# Proteins in laser-microdissected glomeruli from human kidney biopsies with membranous nephropathy or membranous lupus nephritis [1-362 of 1450]

Glomeruli were cut by laser capture microdissection from formalin-fixed, paraffin-embedded human kidney biopsies. The patients had primary membranous nephropathy or membranous lupus nephritis, a form of kidney involvement in systemic lupus erythematosus. In both diseases, antibodies bind antigens on the podocyte side of the glomerular basement membrane and form immune deposits. Biopsies from all these patients are pooled here.

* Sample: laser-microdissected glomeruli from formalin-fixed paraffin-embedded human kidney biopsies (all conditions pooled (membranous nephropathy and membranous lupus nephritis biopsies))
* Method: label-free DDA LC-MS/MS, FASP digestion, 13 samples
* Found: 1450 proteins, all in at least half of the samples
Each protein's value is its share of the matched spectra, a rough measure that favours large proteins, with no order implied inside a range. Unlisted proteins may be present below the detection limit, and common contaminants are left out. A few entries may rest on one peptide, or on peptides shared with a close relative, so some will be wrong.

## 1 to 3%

| Symbol | Accession | Name |
| --- | --- | --- |
| ACTB | P60709 | Actin, cytoplasmic 1 |
| ACTN4 | O43707 | Alpha-actinin-4 |
| AHNAK | Q09666 | Neuroblast differentiation-associated protein AHNAK |
| C3 | P01024 | Complement C3 |
| COL6A3 | P12111 | Collagen alpha-3(VI) chain |
| FLNA | P21333 | Filamin-A |
| HBB | P68871 | Hemoglobin subunit beta |
| HSPG2 | P98160 | Basement membrane-specific heparan sulfate proteoglycan core protein |
| LAMA5 | O15230 | Laminin subunit alpha-5 |
| LAMB2 | P55268 | Laminin subunit beta-2 |
| MYH9 | P35579 | Myosin-9 |
| PLEC | Q15149 | Plectin |
| TLN1 | Q9Y490 | Talin-1 |
| VIM | P08670 | Vimentin |

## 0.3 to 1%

| Gene | Accession | Name |
| --- | --- | --- |
| A2M | P01023 | Alpha-2-macroglobulin |
| AGRN | A0A494C0G5 | Agrin |
| ALB | P02768 | Albumin |
| ANXA1 | P04083 | Annexin A1 |
| ANXA2 | P07355 | Annexin A2 |
| ATP5F1B | P06576 | ATP synthase F(1) complex subunit beta, mitochondrial |
| C4A | P0C0L4 | Complement C4-A |
| C5 | P01031 | Complement C5 |
| C9 | P02748 | Complement component C9 |
| CLTC | Q00610 | Clathrin heavy chain 1 |
| COL4A2 | P08572 | Collagen alpha-2(IV) chain |
| COL6A1 | P12109 | Collagen alpha-1(VI) chain |
| DSP | P15924 | Desmoplakin |
| DYNC1H1 | Q14204 | Cytoplasmic dynein 1 heavy chain 1 |
| EHD3 | Q9NZN3 | EH domain-containing protein 3 |
| FGA | P02671 | Fibrinogen alpha chain |
| FN1 | P02751 | Fibronectin |
| GAPDH | P04406 | Glyceraldehyde-3-phosphate dehydrogenase |
| H4C1 | P62805 | Histone H4 |
| HBA1 | P69905 | Hemoglobin subunit alpha |
| HBD | P02042 | Hemoglobin subunit delta |
| HSPA8 | P11142 | Heat shock cognate 71 kDa protein |
| IGHG1 | P01857 | Immunoglobulin heavy constant gamma 1 |
| IGKC | P01834 | Immunoglobulin kappa constant |
| IQGAP2 | Q13576 | Ras GTPase-activating-like protein IQGAP2 |
| LAMC1 | P11047 | Laminin subunit gamma-1 |
| LMNA | P02545 | Prelamin-A/C |
| MSN | P26038 | Moesin |
| MYO1C | O00159 | Unconventional myosin-Ic |
| NES | P48681 | Nestin |
| NID1 | P14543 | Nidogen-1 |
| PDLIM2 | Q96JY6 | PDZ and LIM domain protein 2 |
| SPTAN1 | A0A0D9SF54 | Spectrin alpha chain, non-erythrocytic 1 |
| SPTBN1 | Q01082 | Spectrin beta chain, non-erythrocytic 1 |
| TJP1 | Q07157 | Tight junction protein 1 |
| TUBA1B | P68363 | Tubulin alpha-1B chain |
| TUBB | P07437 | Tubulin beta chain |
| TUBB4B | P68371 | Tubulin beta-4B chain |
| VCL | P18206 | Vinculin |
| VTN | P04004 | Vitronectin |

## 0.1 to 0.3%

| Gene | Accession | Protein |
| --- | --- | --- |
| ACTC1 | P68032 | Actin, alpha cardiac muscle 1 |
| ACTN1 | P12814 | Alpha-actinin-1 |
| ALDOA | P04075 | Fructose-bisphosphate aldolase A |
| ANXA5 | P08758 | Annexin A5 |
| ANXA6 | P08133 | Annexin A6 |
| APOA1 | P02647 | Apolipoprotein A-I |
| APOA4 | P06727 | Apolipoprotein A-IV |
| APOB | P04114 | Apolipoprotein B-100 |
| APOE | P02649 | Apolipoprotein E |
| ARF3/ARF1 | P61204 | ADP-ribosylation factor 3 |
| ARPC2 | O15144 | Actin-related protein 2/3 complex subunit 2 |
| ATP1A1 | P05023 | Sodium/potassium-transporting ATPase subunit alpha-1 |
| ATP5F1A | P25705 | ATP synthase F(1) complex subunit alpha, mitochondrial |
| BCAM | P50895 | Basal cell adhesion molecule |
| C4B | P0C0L5 | Complement C4-B |
| C4BPA | P04003 | C4b-binding protein alpha chain |
| C6 | P13671 | Complement component C6 |
| C7 | P10643 | Complement component C7 |
| CALD1 | E7EX44 | Caldesmon |
| CALM1/CALM2/CALM3 | P0DP23 | Calmodulin-1 |
| CAP1 | Q01518 | Adenylyl cyclase-associated protein 1 |
| CAPN2 | P17655 | Calpain-2 catalytic subunit |
| CAPNS1 | P04632 | Calpain small subunit 1 |
| CAT | P04040 | Catalase |
| CFH | P08603 | Complement factor H |
| CFHR5 | Q9BXR6 | Complement factor H-related protein 5 |
| CFL1 | P23528 | Cofilin-1 |
| CLU | P10909 | Clusterin |
| COL18A1 | P39060 | Collagen alpha-1(XVIII) chain |
| COL4A1 | P02462 | Collagen alpha-1(IV) chain |
| COL4A4 | P53420 | Collagen alpha-4(IV) chain |
| COL6A2 | P12110 | Collagen alpha-2(VI) chain |
| COL7A1 | Q02388 | Collagen alpha-1(VII) chain |
| CSRP1 | P21291 | Cysteine and glycine-rich protein 1 |
| CTSD | P07339 | Cathepsin D |
| CTTN | Q14247 | Src substrate cortactin |
| DPYSL2 | A0A1C7CYX9 | Dihydropyrimidinase-related protein 2 |
| DPYSL3 | Q14195 | Dihydropyrimidinase-related protein 3 |
| EEF1A1/EEF1A1P5 | P68104 | Elongation factor 1-alpha 1 |
| EEF2 | P13639 | Elongation factor 2 |
| EMILIN1 | Q9Y6C2 | EMILIN-1 |
| ENO1 | P06733 | Alpha-enolase |
| FBN1 | P35555 | Fibrillin-1 |
| FERMT2 | Q96AC1 | Fermitin family homolog 2 |
| FGB | P02675 | Fibrinogen beta chain |
| FGG | P02679 | Fibrinogen gamma chain |
| FLNB | O75369 | Filamin-B |
| GANAB | Q14697 | Neutral alpha-glucosidase AB |
| GDI2 | P50395 | Rab GDP dissociation inhibitor beta |
| GSN | P06396 | Gelsolin |
| GSTP1 | P09211 | Glutathione S-transferase P |
| H1-4 | P10412 | Histone H1.4 |
| H2BC11/H2BC17/H2BC3/… | P06899 | Histone H2B type 1-J |
| H2BC12/H2BC12L/H2BC5/… | O60814 | Histone H2B type 1-K |
| HLA-A | P04439 | HLA class I histocompatibility antigen, A alpha chain |
| HNRNPA2B1 | P22626 | Heterogeneous nuclear ribonucleoproteins A2/B1 |
| HNRNPA3 | P51991 | Heterogeneous nuclear ribonucleoprotein A3 |
| HNRNPK | P61978 | Heterogeneous nuclear ribonucleoprotein K |
| HP | P00738 | Haptoglobin |
| HSP90AA1 | P07900 | Heat shock protein HSP 90-alpha |
| HSP90AB1 | P08238 | Heat shock protein HSP 90-beta |
| HSP90B1 | P14625 | Endoplasmin |
| HSPA1A/HSPA1B | P0DMV8 | Heat shock 70 kDa protein 1A |
| HSPA5 | P11021 | Endoplasmic reticulum chaperone BiP |
| HSPB1 | P04792 | Heat shock protein beta-1 |
| IGHA1 | P01876 | Immunoglobulin heavy constant alpha 1 |
| IGHG3 | P01860 | Immunoglobulin heavy constant gamma 3 |
| IGHG4 | P01861 | Immunoglobulin heavy constant gamma 4 |
| IGHM | P01871 | Immunoglobulin heavy constant mu |
| IGLC2/IGLC3 | P0DOY2 | Immunoglobulin lambda constant 2 |
| ILK | Q13418 | Scaffold protein ILK |
| IQGAP1 | P46940 | Ras GTPase-activating-like protein IQGAP1 |
| ITGA1 | P56199 | Integrin alpha-1 |
| ITGA3 | P26006 | Integrin alpha-3 |
| ITGB1 | P05556 | Integrin beta-1 |
| JUP | P14923 | Junction plakoglobin |
| LDHB | P07195 | L-lactate dehydrogenase B chain |
| LGALS1 | P09382 | Galectin-1 |
| LMNB2 | Q03252 | Lamin-B2 |
| MAP4 | P27816 | Microtubule-associated protein 4 |
| MME | P08473 | Neprilysin |
| MVP | Q14764 | Major vault protein |
| MYH10 | P35580 | Myosin-10 |
| MYL12B/MYL12A | O14950 | Myosin regulatory light chain 12B |
| MYL6 | P60660 | Myosin light polypeptide 6 |
| MYLK | Q15746 | Myosin light chain kinase, smooth muscle |
| MYO1B | O43795 | Unconventional myosin-Ib |
| MYOF | Q9NZM1 | Myoferlin |
| NHERF2 | Q15599 | Na(+)/H(+) exchange regulatory cofactor NHE-RF2 |
| NPNT | Q6UXI9 | Nephronectin |
| P4HB | P07237 | Protein disulfide-isomerase |
| PDIA3 | P30101 | Protein disulfide-isomerase A3 |
| PDLIM5 | Q96HC4 | PDZ and LIM domain protein 5 |
| PGK1 | P00558 | Phosphoglycerate kinase 1 |
| PKM | P14618 | Pyruvate kinase PKM |
| PLA2R1 | Q13018 | Secretory phospholipase A2 receptor |
| PLS3 | P13797 | Plastin-3 |
| PPIA | P62937 | Peptidyl-prolyl cis-trans isomerase A |
| PRDX1 | Q06830 | Peroxiredoxin-1 |
| PRDX6 | P30041 | Peroxiredoxin-6 |
| SEPTIN11 | Q9NVA2 | Septin-11 |
| SEPTIN2 | Q15019 | Septin-2 |
| SEPTIN7 | Q16181 | Septin-7 |
| SLC25A5 | P05141 | ADP/ATP translocase 2 |
| SYNPO | Q8N3V7 | Synaptopodin |
| TAGLN | Q01995 | Transgelin |
| TAGLN2 | P37802 | Transgelin-2 |
| TF | P02787 | Serotransferrin |
| TGM2 | P21980 | Protein-glutamine gamma-glutamyltransferase 2 |
| TINAGL1 | Q9GZM7 | Tubulointerstitial nephritis antigen-like |
| TKT | P29401 | Transketolase |
| TNC | P24821 | Tenascin |
| TNS1 | Q9HBL0 | Tensin-1 |
| TPI1 | P60174 | Triosephosphate isomerase |
| TPM3 | A0A087WWU8 | Tropomyosin alpha-3 chain |
| TPM4 | P67936 | Tropomyosin alpha-4 chain |
| TRAJ56 | A0A075B6Z2 | T cell receptor alpha joining 56 |
| UACA | Q9BZF9 | Uveal autoantigen with coiled-coil domains and ankyrin repeats |
| UBA1 | P22314 | Ubiquitin-like modifier-activating enzyme 1 |
| UBB | B4DV12 | Polyubiquitin-B |
| VCP | P55072 | Transitional endoplasmic reticulum ATPase |
| YWHAB | P31946 | 14-3-3 protein beta/alpha |
| YWHAE | P62258 | 14-3-3 protein epsilon |
| YWHAZ | P63104 | 14-3-3 protein zeta/delta |
| ZNF185 | O15231 | Zinc finger protein 185 |

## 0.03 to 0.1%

| Gene | Protein id | Protein |
| --- | --- | --- |
| ACADVL | P49748 | Very long-chain specific acyl-CoA dehydrogenase, mitochondrial |
| ACAT1 | P24752 | Acetyl-CoA acetyltransferase, mitochondrial |
| ACO2 | Q99798 | Aconitate hydratase, mitochondrial |
| ACTR2 | P61160 | Actin-related protein 2 |
| ACTR3 | P61158 | Actin-related protein 3 |
| AHCY | P23526 | Adenosylhomocysteinase |
| AKAP12 | Q02952 | A-kinase anchor protein 12 |
| AKR1A1 | P14550 | Aldo-keto reductase family 1 member A1 |
| ALDH2 | P05091 | Aldehyde dehydrogenase, mitochondrial |
| ALDH7A1 | P49419 | Alpha-aminoadipic semialdehyde dehydrogenase |
| ALDOB | P05062 | Fructose-bisphosphate aldolase B |
| ALDOC | P09972 | Fructose-bisphosphate aldolase C |
| AMBP | P02760 | Protein AMBP |
| ANXA11 | P50995 | Annexin A11 |
| ANXA4 | P09525 | Annexin A4 |
| ANXA7 | P20073 | Annexin A7 |
| AP2A1 | O95782 | AP-2 complex subunit alpha-1 |
| AP2B1 | P63010 | AP-2 complex subunit beta |
| APCS | P02743 | Serum amyloid P-component |
| ARHGDIA | P52565 | Rho GDP-dissociation inhibitor 1 |
| ARPC4 | P59998 | Actin-related protein 2/3 complex subunit 4 |
| ATP1B1 | P05026 | Sodium/potassium-transporting ATPase subunit beta-1 |
| C8B | P07358 | Complement component C8 beta chain |
| C8G | P07360 | Complement component C8 gamma chain |
| CA1 | P00915 | Carbonic anhydrase 1 |
| CA2 | P00918 | Carbonic anhydrase 2 |
| CALR | P27797 | Calreticulin |
| CAND1 | Q86VP6 | Cullin-associated NEDD8-dissociated protein 1 |
| CANX | P27824 | Calnexin |
| CAPZA1 | P52907 | F-actin-capping protein subunit alpha-1 |
| CAPZB | B1AK87 | Capping protein (Actin filament) muscle Z-line, beta, isoform CRA_a |
| CBR1 | P16152 | Carbonyl reductase [NADPH] 1 |
| CCT2 | P78371 | T-complex protein 1 subunit beta |
| CCT3 | P49368 | T-complex protein 1 subunit gamma |
| CCT8 | P50990 | T-complex protein 1 subunit theta |
| CFHR1 | Q03591 | Complement factor H-related protein 1 |
| CFHR2 | P36980 | Complement factor H-related protein 2 |
| CKAP4 | Q07065 | Cytoskeleton-associated protein 4 |
| CLIC1 | O00299 | Chloride intracellular channel protein 1 |
| CLIC5 | Q9NZA1 | Chloride intracellular channel protein 5 |
| CNDP2 | Q96KP4 | Cytosolic non-specific dipeptidase |
| CNN3 | Q15417 | Calponin-3 |
| COL4A3 | Q01955 | Collagen alpha-3(IV) chain |
| CRIP2 | P52943 | Cysteine-rich protein 2 |
| CYB5R3 | P00387 | NADH-cytochrome b5 reductase 3 |
| DBNL | Q9UJU6 | Drebrin-like protein |
| DCTN2 | Q13561 | Dynactin subunit 2 |
| DDX1 | Q92499 | ATP-dependent RNA helicase DDX1 |
| DDX17 | Q92841 | Probable ATP-dependent RNA helicase DDX17 |
| DSTN | P60981 | Destrin |
| DYSF | O75923 | Dysferlin |
| EEF1D | P29692 | Elongation factor 1-delta |
| EEF1G | P26641 | Elongation factor 1-gamma |
| EHD4 | Q9H223 | EH domain-containing protein 4 |
| EIF4A1 | P60842 | Eukaryotic initiation factor 4A-I |
| EIF4A2 | Q14240 | Eukaryotic initiation factor 4A-II |
| ENPEP | Q07075 | Glutamyl aminopeptidase |
| EPHX1 | P07099 | Epoxide hydrolase 1 |
| ESYT1 | Q9BSJ8 | Extended synaptotagmin-1 |
| EZR | P15311 | Ezrin |
| FBLN1 | P23142 | Fibulin-1 |
| FHL1 | Q13642 | Four and a half LIM domains protein 1 |
| FHL2 | Q14192 | Four and a half LIM domains protein 2 |
| FSCN1 | Q16658 | Fascin |
| FTH1 | P02794 | Ferritin heavy chain |
| GLUD1/GLUD2 | P00367 | Glutamate dehydrogenase 1, mitochondrial |
| GNAI2 | P04899 | Guanine nucleotide-binding protein G(i) subunit alpha-2 |
| GNB1 | P62873 | Guanine nucleotide-binding protein G(I)/G(S)/G(T) subunit beta-1 |
| GPI | P06744 | Glucose-6-phosphate isomerase |
| H1-5 | P16401 | Histone H1.5 |
| HADHA | P40939 | Trifunctional enzyme subunit alpha, mitochondrial |
| HADHB | P55084 | Trifunctional enzyme subunit beta, mitochondrial |
| HK1 | P19367 | Hexokinase-1 |
| HLA-B | P01889 | HLA class I histocompatibility antigen, B alpha chain |
| HMGB1 | P09429 | High mobility group protein B1 |
| HNRNPA1/HNRNPA1L2 | P09651 | Heterogeneous nuclear ribonucleoprotein A1 |
| HNRNPC | B4DSU6 | Heterogeneous nuclear ribonucleoproteins C1/C2 |
| HNRNPD | Q14103 | Heterogeneous nuclear ribonucleoprotein D0 |
| HNRNPM | P52272 | Heterogeneous nuclear ribonucleoprotein M |
| HNRNPU | A0A1W2PP34 | Heterogeneous nuclear ribonucleoprotein U |
| HSD17B4 | P51659 | Peroxisomal multifunctional enzyme type 2 |
| HSPA12A | O43301 | Heat shock 70 kDa protein 12A |
| HSPA9 | P38646 | Stress-70 protein, mitochondrial |
| HSPD1 | P10809 | 60 kDa heat shock protein, mitochondrial |
| IDH2 | P48735 | Isocitrate dehydrogenase [NADP], mitochondrial |
| IGHG2 | P01859 | Immunoglobulin heavy constant gamma 2 |
| IGKV3-20 | P01619 | Immunoglobulin kappa variable 3-20 |
| ILF3 | Q12906 | Interleukin enhancer-binding factor 3 |
| INF2 | Q27J81 | Inverted formin-2 |
| ITGAV | P06756 | Integrin alpha-V |
| KIF5B | P33176 | Kinesin-1 heavy chain |
| LAP3 | P28838 | Cytosol aminopeptidase |
| LASP1 | Q14847 | LIM and SH3 domain protein 1 |
| LDHA | P00338 | L-lactate dehydrogenase A chain |
| LMO7 | E9PMS6 | LIM domain only protein 7 |
| LPP | Q93052 | Lipoma-preferred partner |
| MACF1 | Q9UPN3 | Microtubule-actin cross-linking factor 1, isoforms 1/2/3/4/5 |
| MACROH2A1 | O75367 | Core histone macro-H2A.1 |
| MAP1B | P46821 | Microtubule-associated protein 1B |
| MAPK1 | P28482 | Mitogen-activated protein kinase 1 |
| MAPRE1 | Q15691 | Microtubule-associated protein RP/EB family member 1 |
| MDH1 | P40925 | Malate dehydrogenase, cytoplasmic |
| MDH2 | P40926 | Malate dehydrogenase, mitochondrial |
| MPRIP | Q6WCQ1 | Myosin phosphatase Rho-interacting protein |
| MYO1D | O94832 | Unconventional myosin-Id |
| MYO1E | Q12965 | Unconventional myosin-Ie |
| NCL | P19338 | Nucleolin |
| NEBL | O76041 | Nebulette |
| NHERF1 | O14745 | Na(+)/H(+) exchange regulatory cofactor NHE-RF1 |
| NID2 | Q14112 | Nidogen-2 |
| NPHS2 | Q9NP85 | Podocin |
| NUCB1 | Q02818 | Nucleobindin-1 |
| NUMA1 | Q14980 | Nuclear mitotic apparatus protein 1 |
| PALLD | Q8WX93 | Palladin |
| PARK7 | Q99497 | Parkinson disease protein 7 |
| PARVA | Q9NVD7 | Alpha-parvin |
| PCBP1 | Q15365 | Poly(rC)-binding protein 1 |
| PDCD6IP | Q8WUM4 | Programmed cell death 6-interacting protein |
| PDIA6 | Q15084 | Protein disulfide-isomerase A6 |
| PDLIM1 | O00151 | PDZ and LIM domain protein 1 |
| PEBP1 | P30086 | Phosphatidylethanolamine-binding protein 1 |
| PFN1 | P07737 | Profilin-1 |
| PGAM1 | P18669 | Phosphoglycerate mutase 1 |
| PGD | P52209 | 6-phosphogluconate dehydrogenase, decarboxylating |
| PGM2 | Q96G03 | Phosphopentomutase |
| PHB1 | P35232 | Prohibitin 1 |
| PHB2 | Q99623 | Prohibitin-2 |
| PLG | P00747 | Plasminogen |
| PODXL | O00592 | Podocalyxin |
| PPIB | P23284 | Peptidyl-prolyl cis-trans isomerase B |
| PRDX2 | P32119 | Peroxiredoxin-2 |
| PRKCSH | P14314 | Glucosidase 2 subunit beta |
| PSME1 | Q06323 | Proteasome activator complex subunit 1 |
| RAB11B | Q15907 | Ras-related protein Rab-11B |
| RAB1B | Q9H0U4 | Ras-related protein Rab-1B |
| RAB5C | P51148 | Ras-related protein Rab-5C |
| RAB7A | P51149 | Ras-related protein Rab-7a |
| RAC1 | P63000 | Ras-related C3 botulinum toxin substrate 1 |
| RAN | P62826 | GTP-binding nuclear protein Ran |
| RNH1 | P13489 | Ribonuclease inhibitor |
| RPL13 | P26373 | Large ribosomal subunit protein eL13 |
| RPL6 | Q02878 | Large ribosomal subunit protein eL6 |
| RPN1 | P04843 | Dolichyl-diphosphooligosaccharide--protein glycosyltransferase subunit 1 |
| RPS18 | P62269 | Small ribosomal subunit protein uS13 |
| RPS3 | P23396 | Small ribosomal subunit protein uS3 |
| RPS8 | P62241 | Small ribosomal subunit protein eS8 |
| RPSA | P08865 | Small ribosomal subunit protein uS2 |
| RRAS | P10301 | Ras-related protein R-Ras |
| RRBP1 | Q9P2E9 | Ribosome-binding protein 1 |
| RSU1 | Q15404 | Ras suppressor protein 1 |
| RTN4 | Q9NQC3 | Reticulon-4 |
| S100A8 | P05109 | Protein S100-A8 |
| S100A9 | P06702 | Protein S100-A9 |
| SELENBP1 | Q13228 | Methanethiol oxidase |
| SEPTIN9 | Q9UHD8 | Septin-9 |
| SERPINA1 | A0A0G2JRN3 | Alpha-1-antitrypsin |
| SERPINA3 | P01011 | Alpha-1-antichymotrypsin |
| SERPINC1 | P01008 | Antithrombin-III |
| SERPINH1 | P50454 | Serpin H1 |
| SFPQ | P23246 | Splicing factor, proline- and glutamine-rich |
| STAT1 | P42224 | Signal transducer and activator of transcription 1-alpha/beta |
| STOM | P27105 | Stomatin |
| TGFB1I1 | O43294 | Transforming growth factor beta-1-induced transcript 1 protein |
| TGFBI | Q15582 | Transforming growth factor-beta-induced protein ig-h3 |
| TMOD3 | Q9NYL9 | Tropomodulin-3 |
| TNKS1BP1 | Q9C0C2 | 182 kDa tankyrase-1-binding protein |
| TNS2 | Q63HR2 | Tensin-2 |
| TNS3 | Q68CZ2 | Tensin-3 |
| TPD52L2 | O43399 | Tumor protein D54 |
| TPM1 | A0A494BZZ2 | Tropomyosin alpha-1 chain |
| TPM2 | P07951 | Tropomyosin beta chain |
| TPPP3 | Q9BW30 | Tubulin polymerization-promoting protein family member 3 |
| TUBB2A | Q13885 | Tubulin beta-2A chain |
| TUFM | P49411 | Elongation factor Tu, mitochondrial |
| UTRN | P46939 | Utrophin |
| VAT1 | Q99536 | Synaptic vesicle membrane protein VAT-1 homolog |
| VDAC1 | P21796 | Non-selective voltage-gated ion channel VDAC1 |
| VPS35 | Q96QK1 | Vacuolar protein sorting-associated protein 35 |
| WDR1 | O75083 | WD repeat-containing protein 1 |
| XRCC6 | P12956 | X-ray repair cross-complementing protein 6 |
| YWHAG | P61981 | 14-3-3 protein gamma |
| YWHAQ | P27348 | 14-3-3 protein theta |
| ZYX | Q15942 | Zyxin |

The most abundant proteins include the podocyte cytoskeletal proteins myosin-9, alpha-actinin-4 and nestin, and the basement membrane components laminin alpha-5, beta-2 and gamma-1, perlecan, agrin, nidogen-1 and type IV collagen, as expected for glomeruli. Complement C3, C4 and C5 and immunoglobulin G and kappa chains also rank high, in keeping with the immune deposits of membranous disease. Hemoglobin, albumin and fibrinogen come from blood held in the glomerular capillaries.